**Protein FAM8A1 (FAM8A1) in Homo sapiens**

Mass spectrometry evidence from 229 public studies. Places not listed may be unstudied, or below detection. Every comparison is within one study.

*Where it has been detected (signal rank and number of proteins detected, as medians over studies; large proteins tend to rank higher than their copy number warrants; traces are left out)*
- jejunal enteroids	#1900 of 6700 (1 study)
- hepatocytes	#1700 of 4100 (5 studies, 1600 to 2500)
- primary hepatocytes	#2000 of 5400 (2 studies, 1000 to 3000)
- aortic smooth muscle cells	#2100 of 5300 (1 study)
- OV231 cells	#2500 of 7200 (1 study)
- hepatic stellate cells	#2400 of 6400 (1 study)
- HepG2 cells	#2800 of 7400 (14 studies, middle half 2100 to 3100)
- choroid plexus organoids	#2700 of 6300 (1 study)
- T47D cells	#2700 of 5600 (3 studies, 2300 to 3900)
- placenta barrier model	#3200 of 7000 (1 study)
- hepatocyte spheroids	#2200 of 3400 (2 studies, 2100 to 2400)
- valve interstitial cells	#3300 of 7600 (1 study)
- glioblastoma primary cells	#2200 of 3200 (1 study)
- intestinal organoid monolayers (Homo sapiens with microbial community)	#3100 of 6300 (1 study)
- HT-1080 cells	#3700 of 8200 (1 study)
- HEK293T cells	#3500 of 7500 (6 studies, 2100 to 6100)
- T-REx-293 cells	#3900 of 8900 (1 study)
- cultured adipocytes	#3300 of 6000 (1 study)
- liver	#2900 of 4900 (9 studies, middle half 2600 to 3100)
- H460 cells	#3400 of 6500 (1 study)
- fibroblasts	#2900 of 4700 (2 studies, 2800 to 2900)
- SW1463 cells	#3900 of 8600 (1 study)
- germinal vesicle oocytes	#3300 of 6000 (1 study)
- 1321N1 cells	#4500 of 11000 (1 study)
- SK-MEL-28 cells	#4500 of 11000 (1 study)
- adrenal gland	#3600 of 6900 (2 studies, 3500 to 3700)
- Hs 578T cells	#3300 of 5800 (1 study)
- MCF7 cells	#3900 of 7800 (7 studies, 3300 to 4600)
- 2-cell embryo	#3400 of 6100 (1 study)
- dentate gyrus	#3100 of 4900 (1 study)
- kidney	#3500 of 6400 (1 study)
- D283 Med cells	#4400 of 9600 (1 study)
- LNCaP cells	#3900 of 7400 (2 studies, 3500 to 4200)
- skin fibroblasts	#3900 of 7300 (2 studies, 3800 to 3900)
- liver spheroids	#3500 of 5900 (1 study)
- iPSC-derived neurons	#4100 of 8100 (3 studies, 4100 to 5200)
- QBI-293 cells	#3800 of 7000 (1 study)
- MFM223 and MDA-MB-231 cells	#3800 of 6900 (1 study)
- bile duct	#3100 of 4600 (1 study)
- prostate cancer cells	#4600 of 9600 (1 study)
- TT cells	#4200 of 8100 (1 study)
- foreskin fibroblasts	#4000 of 7200 (1 study)
- prostate cancer organoids	#4000 of 7100 (1 study)
- patient-derived tumoroids	#3900 of 6600 (1 study)
- Caco-2 cells	#3500 of 5200 (1 study)
- SK-N-BE(2) cells	#4200 of 7600 (1 study)
- tumor	#3800 of 6200 (1 study)
- liver sinusoidal endothelial cells	#4000 of 6800 (1 study)
- midbrain organoids	#3800 of 6300 (1 study)
- K562 cells	#4200 of 7700 (6 studies, 2200 to 5300)
- Huh7 cells (Homo sapiens with MERS coronavirus)	#4000 of 6900 (1 study)
- iPSC-derived midbrain dopaminergic neurons	#4000 of 6800 (2 studies, 3900 to 4100)
- NCI-H660 cells	#4800 of 9500 (1 study)
- articular chondrocytes	#4200 of 7200 (1 study)
- iPSC-derived endothelial cells	#4100 of 6700 (1 study)
- SH-SY5Y cells	#4600 of 8500 (4 studies, 4300 to 6400)
- pancreatic neuroendocrine neoplasm	#4200 of 7000 (1 study)
- cultured breast cell line	#4200 of 6900 (1 study)
- granulosa cells	#3800 of 5700 (1 study)
- enteroids	#4000 of 6300 (1 study)
- skin tumor	#4100 of 6500 (1 study)
- NCI-H2030 cells	#4000 of 6200 (1 study)
- iPSC-derived cardiomyocytes	#5300 of 11000 (1 study)
- jejunal enterocytes	#4000 of 6200 (1 study)
- HEK293 cells	#4400 of 7600 (14 studies, middle half 3900 to 4800)
- 22Rv1 cells	#4100 of 6300 (4 studies, 2000 to 4900)
- DKFZ-BT66 cells	#3900 of 5700 (1 study)
- ovarian tumor	#4900 of 8900 (1 study)
- LS180 cells	#5400 of 11000 (1 study)
- Hep3B2.1-7 cells	#4200 of 6600 (1 study)
- LX-2 cells	#4400 of 7300 (2 studies, 4300 to 4500)
- cultured cancer cells	#4800 of 8300 (1 study)
- Huh7 cells (Homo sapiens with Severe acute respiratory syndrome coronavirus 2)	#4600 of 7600 (1 study)
- blastocyst	#4000 of 5800 (1 study)
- OVCAR-3 cells	#4900 of 8700 (2 studies, 3700 to 6200)
- PANC-1 cells	#4900 of 8600 (1 study)
- HCT116 cells	#4500 of 7300 (8 studies, middle half 4000 to 4900)
- SK-MEL-2 cells	#4300 of 6600 (1 study)
- skin organoid epidermis	#4500 of 7100 (1 study)
- H1299 cells	#4600 of 7500 (2 studies, 4000 to 5200)
- Huh7 cells	#4600 of 7600 (7 studies, 2600 to 5700)
- Ishikawa cells	#4400 of 6800 (1 study)
- jejunal mucosa	#4300 of 6400 (1 study)
- VL-17A cells	#4300 of 6100 (1 study)
- MIA PaCa-2 cells	#5100 of 8600 (1 study)
- MD55A3 cells	#4800 of 7700 (1 study)
- MCF10A cells	#4900 of 7800 (2 studies, 4100 to 5600)
- induced pluripotent stem cells	#4800 of 7600 (2 studies, 4500 to 5100)
- induced neurons	#4900 of 8000 (2 studies, 4200 to 5600)
- Jurkat cells	#5000 of 8300 (2 studies, 4900 to 5200)
- mesenchymal stem cells	#4700 of 7200 (2 studies, 4400 to 4900)
- CD4+ T cells	#4800 of 7700 (1 study)
- exocrine pancreas	#4600 of 6700 (1 study)
- 293T cells (Homo sapiens with Severe acute respiratory syndrome coronavirus 2)	#4800 of 7600 (1 study)
- 293T cells	#4800 of 7600 (1 study)
- lentoid bodies	#5200 of 8700 (1 study)
- LP-1 cells	#5000 of 8100 (1 study)
- SEM cells	#5100 of 8100 (1 study)
- embryoid bodies	#4800 of 7200 (1 study)
- liver metastasis	#4700 of 7000 (1 study)
- PC-3 cells	#5100 of 8300 (2 studies)
- A549 cells	#5100 of 8000 (6 studies, 2400 to 6300)
- MDA-MB-468 cells	#5300 of 8800 (2 studies, 4700 to 6000)
- DLD-1 cells	#5500 of 9300 (2 studies, 5300 to 5600)
- MDA-MB-231 cells	#5600 of 9300 (4 studies, 2100 to 6300)
- KYSE-270 cells	#5200 of 8300 (1 study)
- NCI-H929 cells	#5300 of 8500 (1 study)
- pancreatic islets	#4800 of 6900 (1 study)
- N/TERT-1 keratinocytes	#4800 of 6900 (1 study)
- 1BR3-hTERT cells	#5000 of 7400 (1 study)
- U-87 MG cells	#5000 of 7400 (1 study)
- HAP1 cells	#5000 of 7100 (5 studies, 4400 to 6600)
- PSN1 cells	#5600 of 8900 (1 study)
- mammary xenograft tumor (Homo sapiens with Mus musculus)	#5300 of 8100 (1 study)
- OCI-Ly1 cells	#5300 of 7900 (1 study)
- HT-29 cells	#5900 of 9400 (2 studies, 5600 to 6100)
- COR-L24 cells	#5700 of 8500 (1 study)
- prefrontal cortex	#5800 of 8500 (1 study)
- embryonic stem cells	#6000 of 9000 (1 study)
- JJN-3 cells	#5900 of 8400 (1 study)
- U2OS cells	#6000 of 8700 (1 study)
- HEK293 Flp-In cells	#5900 of 8400 (1 study)
- SNU-C5 cells (Homo sapiens with Escherichia coli)	#6300 of 9100 (1 study)
- Merkel cell carcinoma xenograft tumor (Homo sapiens with Mus musculus)	#7100 of 11000 (1 study)

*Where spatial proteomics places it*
- endoplasmic reticulum	Flp-In 293 cells, HEK293 cells, SGBS adipocytes, THP-1 cells

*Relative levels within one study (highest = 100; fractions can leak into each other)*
- thyroid cancer cells 100, central nervous system cancer cell lines 93, upper aerodigestive tract cancer cell lines 93, bone cancer cell lines 78, down to haematopoietic and lymphoid cancer cell lines 37
- HCC1419 cells 100, T47D cells 82, MCF7 cells 56, CAL-51 cells 47, down to HCC1143 cells 34
- hepatocytes 100, hepatic stellate cells 30, liver sinusoidal endothelial cells 10, Kupffer cells 9
- COG-LL-402h cells 100, Kasumi-9 cells 96, LC4-1 cells 80, COG-LL-319h cells 74, down to DND-41 cells 27
- TT cells 100, KYSE-270 cells 51, COR-L24 cells 45
- PLC/PRF/5 cells 100, Hep3B cells 73, HepG2 cells 70, HuH-1 cells 29, down to HuH-6 cells 7
- PLC/PRF/5 cells 100, Hep3B cells 72, HepG2 cells 70, HuH-1 cells 29, down to Huh-6 cells 7
- fractions of HEK293T cells: SEC61b-positive ER membrane vesicles 100, microsomes 41, whole 23
- fractions of MDA-MB-231 cells: motile vesicles 100, blebbisomes 56, large extracellular vesicles 39

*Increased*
- 6 Gy irradiation (48 h) vs untreated, in PBRM1 knockout cells [human 1BR3-hTERT immortalized fibroblasts]: 1.7× (n=2)
- 22Rv1 prostate cancer cells vs benign RWPE-1 cells, both in MEM [human 22Rv1 prostate cancer cells vs human RWPE-1 benign prostate epithelial cells]: 2× (n=3)
- osteogenic induction for 14 days vs growth medium (day 0), mock control cells [human ASC/TERT1 adipose-derived mesenchymal stem cells carrying an empty vector]: 2.8× (n=3)
- adipogenic differentiation (14 days) vs undifferentiated [human bone marrow-derived mesenchymal stromal cells expanded in culture]: 2.2× (n=5)
- cortical organoids (IDMA medium) vs undifferentiated iPSCs [10-week cortical organoids differentiated from human induced pluripotent stem cells vs human induced pluripotent stem cells (UCLiOO017-A-1 line)]: quantified only in IDMA organoid (n=3)
- Torin plus ATR inhibitor vs Torin alone [cultured human cells (FamC set)]: 1.4× (n=4)
- WEHI-092 (10 µM, 6 h) vs DMSO [human DLD-1 colorectal cancer cells]: 2.2× (n=5)
- WEHI-092 (6 h) vs DMSO [human DLD-1 colorectal adenocarcinoma cells]: 2.2× (n=5)
- doxycycline-induced EWSR1-FLI1 knockdown vs untreated [human EW-22 Ewing sarcoma cells with doxycycline-inducible EWSR1-FLI1 shRNA]: 1.6× (n=3)
- gefitinib-resistant HCC827/GR vs parental HCC827 [human HCC827 lung adenocarcinoma cells]: 1.6× (n=3)
- MARCHF6 knockout vs non-targeting control [human HEK293T cells]: 1.3× (n=3)
- HCMV infection (72 h) vs mock, in ZAP knockout cells [human HFF-1 foreskin fibroblasts]: 1.6× (n=4)
- MG132 (from 2 h after infection) vs no MG132, in vaccinia virus infection at 12 h [human HFFF-TERT fibroblasts]: 1.4× (n=3)
- RSL3 vs vehicle (DMSO) [human HT-1080 fibrosarcoma cells]: 1.6× (n=3)
- MERS-CoV infection (24 h) vs mock [human Huh7 hepatoma cells]: 1.4× (n=3)
- Inflachromene (5 days) vs untreated [proliferative early-passage human IMR90 lung fibroblasts]: 1.7× (n=3)
- DMAG-17 (3 days) vs untreated [proliferative early-passage human IMR90 lung fibroblasts]: 1.6× (n=3)
- serum starvation (0.01% FBS, 1 day) vs complete medium [proliferative early-passage human IMR90 lung fibroblasts]: 1.8× (n=3)
- induced hepatocytes vs iPSCs, both control [induced hepatocytes differentiated from human iPSCs in culture vs human induced pluripotent stem cells]: 1.6× (n=5)
- day 7 of neuronal induction vs undifferentiated iPSCs [human iPSC-derived cells carrying doxycycline-inducible NGN2, cultured feeder-free]: 1.5× (n=3)
- day 14 of neuronal induction vs undifferentiated iPSCs [human iPSC-derived cells carrying doxycycline-inducible NGN2, cultured feeder-free]: 1.8× (n=3)
- iPSC-derived endothelial cells (day 21) vs undifferentiated iPSCs [human iPSC-derived endothelial cells vs human induced pluripotent stem cells]: 4.7× (n=3)
- day 17 of differentiation vs day 0 [human induced pluripotent stem cells differentiated into keratinocytes in culture]: 1.9× (n=5)
- day 7 of neuronal differentiation vs undifferentiated iPSCs [human KOLF2.1J iPSCs differentiated into neurons in culture]: 2.3× (n=5)
- day 10 of neuronal differentiation vs undifferentiated iPSCs [human KOLF2.1J iPSCs differentiated into neurons in culture]: 1.9× (n=5)
- day 14 of neuronal differentiation vs undifferentiated iPSCs [human KOLF2.1J iPSCs differentiated into neurons in culture]: 2.1× (n=5)
- day 21 of neuronal differentiation vs undifferentiated iPSCs [human KOLF2.1J iPSCs differentiated into neurons in culture]: 2.2× (n=5)
- day 28 of neuronal differentiation vs undifferentiated iPSCs [human KOLF2.1J iPSCs differentiated into neurons in culture]: 1.9× (n=5)
- day 4 of differentiation vs day 0 iPSCs [human Ff-I01 iPSCs differentiated into hepatocyte-like cells in 2D culture]: 2.1× (n=2)
- day 7 of differentiation vs day 0 iPSCs [human Ff-I01 iPSCs differentiated into hepatocyte-like cells in 2D culture]: 2× (n=3)
- day 9 of differentiation vs day 0 iPSCs [human Ff-I01 iPSCs differentiated into hepatocyte-like cells in 2D culture]: 2.4× (n=3)
- day 11 of differentiation vs day 0 iPSCs [human Ff-I01 iPSCs differentiated into hepatocyte-like cells in 2D culture]: 2.8× (n=3); this study has 3 more such comparisons
- differentiation day 3 (72 h) vs proliferating myoblasts (day -1) [immortalized human KM155C25 skeletal muscle satellite cells]: 1.4× (n=3)
- differentiation day 4 (96 h) vs proliferating myoblasts (day -1) [immortalized human KM155C25 skeletal muscle satellite cells]: 1.7× (n=3)
- hepatocellular carcinoma vs intrahepatic cholangiocarcinoma on normal liver [fresh-frozen tumour tissue from patients with liver or bile duct cancers]: 3.3× (n=6)
- LNCaP prostate cancer cells vs benign RWPE-1 cells, both in MEM [human LNCaP prostate cancer cells vs human RWPE-1 benign prostate epithelial cells]: 1.6× (n=3)
- 10 nM R1881 vs ethanol vehicle [human LNCaP cells grown in charcoal-stripped serum medium]: 1.7× (n=3)
- A-83-01 vs no inhibitor, both with TGFb [human LX2 hepatic stellate cells]: 1.6× (n=3)
- long-term estrogen-deprived (LTED) vs parental, both serum-starved and unstimulated [human MCF7 breast cancer cells]: 1.6× (n=3)
- doxycycline-induced CDS2 knockout vs DMSO vehicle [human OMM2.5 uveal melanoma cells expressing Cas9 with a doxycycline-inducible CDS2 sgRNA]: 1.5× (n=3)
- JWJ-01-306 (5 days) vs DMSO [human pancreatic ductal adenocarcinoma cells]: 1.8× (n=3)
- day 59 duct-like organoids vs day 13 pancreatic progenitors [pancreatic cells differentiated in vitro from human embryonic stem cell line HUES8]: 1.3× (n=3)
- PC3 prostate cancer cells vs benign RWPE-1 cells, both in MEM [human PC3 prostate cancer cells vs human RWPE-1 benign prostate epithelial cells]: 1.5× (n=3)
- palbociclib 6 days vs 2 days [human RPE1 cells arrested in G1 with palbociclib]: 1.4× (n=3)
- abrocitinib 4 weeks vs before treatment, lesional skin [skin tape strips from adults with moderate-to-severe atopic dermatitis, abrocitinib arm]: 1.8× (n=11)
- PMA-differentiated M0 macrophages vs undifferentiated THP-1 monocytes [PMA-differentiated human THP-1 macrophages vs human THP-1 cells]: 2.1× (n=3)
- reconditioning with whole blood vs decellularized [tissue-engineered human veins]: 1.5× (n=15)

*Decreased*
- ITM2B knockdown vs control [migrasomes purified from human 786-O renal carcinoma cells]: 1.8× (n=3)
- gemcitabine (20 nM, 24 h) vs untreated [human A375 melanoma cells]: 1.6× (n=3)
- BRAF-inhibitor-resistant A375R vs parental A375, both DMSO-treated [BRAF-inhibitor-resistant human A375R melanoma cells selected with PLX4032 vs human A375 melanoma cells]: 1.6× (n=4)
- heat shock vs control [crude chromatin fraction of human HEK293 cells]: 1.5× (n=3)
- chronic heat stress 39 °C for 1 day vs 37 °C, Hsp90β knockout [human HEK293T cells]: 1.5× (n=3)
- cysteine-free medium vs complete medium (24 h) [human HEK293T cells]: 2.3× (n=4)
- dengue virus 2 infection vs mock, in empty-vector control cells [human Huh7.5 hepatoma cells transduced with lentivirus]: quantified only in control mock (n=5)
- iPSC 201B7 vs parental dermal fibroblasts [human induced pluripotent stem cells 201B7 vs human dermal fibroblasts HDF1388 in culture]: 2.9× (n=3)
- H1N1 (MOI 5, 48 h) vs mock infection [human iPSC-derived (KOLF2.1J) neurons differentiated for 21 days]: 1.7× (n=3)
- basal-out suspension culture vs Matrigel culture, both in differentiation medium for 6 days [human jejunal enteroids derived from adult stem cells]: 1.8× (n=4)
- JNJ-64619178 plus indisulam (96 h) vs DMSO [human PSN1 pancreatic cancer cells]: 1.5× (n=8)
- MPP8 knockout vs non-targeting control [human SK-N-BE2 neuroblastoma cells expressing Cas9]: quantified only in NTC control (n=3)
- temozolomide for 6 days vs untreated [human U251 glioblastoma cells under continuous temozolomide treatment]: 1.7× (n=5)

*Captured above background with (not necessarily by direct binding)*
- FLAG-SPSB1 pull-down vs empty vector pull-down [anti-FLAG pull-downs from human 293FT cells]: quantified only in SPSB1 bait (n=4)
- TXNDC15-GFP pull-down vs control IP [GFP pull-downs from human cultured epithelial cells]: 21× (n=2)
- SLC6A8 wild-type pull-down vs GFP alone [Strep-Tactin pull-downs from human HEK293 Jump-In cells expressing Strep-HA tagged bait]: quantified only in SLC6A8 WT (n=2)
- GPER1-APEX2 proximity labelling vs APEX2-NES control [streptavidin pull-downs of biotinylated proteins from human HEK293T cells transiently expressing APEX2 fusion proteins]: 2.8× (n=3)
- GPER1-APEX2 with estradiol vs APEX2-NES control [streptavidin pull-downs of biotinylated proteins from human HEK293T cells transiently expressing APEX2 fusion proteins]: 2.9× (n=3)
- PLD3-FLAG pull-down vs untagged PLD3 control [anti-FLAG pull-downs from human HEK293T cells co-expressing PLD3 and FICD]: quantified only in PLD3-FLAG bait (n=3)
- ER-tag anti-HA IP vs control-tag IP [human HEK293T cells expressing EMC3-mScarlet epitope-tag constructs]: quantified only in ER IP (n=3)
- HA-tagged VCP pull-down vs empty-vector control pull-down, mock-infected [anti-HA pull-downs from human Huh7.5 hepatoma cells]: quantified only in VCP mock (n=5)
- 673A-Ald probe pull-down vs DMSO no-probe control [streptavidin pull-downs from human cells with doxycycline-induced NRAS Q61R expression after 14 days of senescence induction]: 5.6× (n=4)

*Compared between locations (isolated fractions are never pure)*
- primary adipocytes vs stromal vascular fraction [Homo sapiens]: 5.9× higher (n=7)
- isolated cerebral vessels vs bulk cortical tissue [cortical brain tissue of healthy adult humans]: 3× higher (n=4)
- hepatic stellate cells vs hepatocytes [Homo sapiens]: 2.3× lower (n=3)
- HepG2 cells vs PH5CH hepatocytes [Homo sapiens]: 5.8× higher (n=3)
- liver sinusoidal endothelial cells vs hepatocytes [Homo sapiens]: 9.2× lower (n=3)

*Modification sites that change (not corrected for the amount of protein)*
- S223 phosphorylation (Q9UBU6): 30 min anti-IgM stimulation vs unstimulated, both with DMSO solvent [human BL-2 Burkitt lymphoma cells]: 2.1× higher (n=2)
- S223 phosphorylation (Q9UBU6): Prostetin (250 nM, 1 h) vs DMSO, both stimulated with bFGF [human D425 medulloblastoma cells]: 1.3× lower (n=3)
- S227 phosphorylation (Q9UBU6): 10% serum (10 min) vs untreated [human cardiac myocytes (HCM) in culture]: 16× lower (n=4)
- S231 phosphorylation (Q9UBU6): vvDD-IL2 vaccinia virus infection vs mock [human PANC-1 pancreatic carcinoma cells]: 2× higher (n=4)
- S81 phosphorylation (Q9UBU6): 10% serum (10 min) vs untreated [human DLD-1 cells]: 9.2× higher (n=4)
- S81 phosphorylation (Q9UBU6): 10% serum (10 min) vs untreated [human HepG2 cells]: 1.8× higher (n=4)
- S83 phosphorylation (Q9UBU6): 10% serum (10 min) vs untreated [human cardiac myocytes (HCM) in culture]: 51× higher (n=4)
- T195 phosphorylation (Q9UBU6): 10% serum (10 min) vs untreated [human cardiac myocytes (HCM) in culture]: 100× higher (n=4)